# Streptomyces coelicolor SCO1785 (Iron-siderophore uptake system ATP-binding component)

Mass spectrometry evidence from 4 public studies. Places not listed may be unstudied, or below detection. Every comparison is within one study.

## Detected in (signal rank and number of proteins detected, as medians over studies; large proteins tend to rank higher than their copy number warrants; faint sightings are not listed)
  cultured cells | rank 1000 of 1800 (2 studies, 960 to 1000)

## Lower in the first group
  41 h vs 29 h after inoculation (after vs before phosphate depletion) — mycelium of Streptomyces coelicolor M145 from batch fermentations — quantified only in M145 29 h (n=3)
  strain 2H1A vs wild type — Streptomyces coelicolor colonies grown on SFM agar — 2-fold (n=3)
  strain 8H1B vs wild type — Streptomyces coelicolor colonies grown on SFM agar — 2.1-fold (n=3)
  strain 9H1A vs wild type — Streptomyces coelicolor colonies grown on SFM agar — 2.2-fold (n=3)
  strain 9H1B vs wild type — Streptomyces coelicolor colonies grown on SFM agar — 2-fold (n=3)
  wblC deletion vs wild type, both treated with tetracycline — 70S ribosome fractions from Streptomyces coelicolor A3(2) wblC deletion mutant cells vs 70S ribosome fractions from wild-type Streptomyces coelicolor A3(2) cells — 2.2-fold (n=4)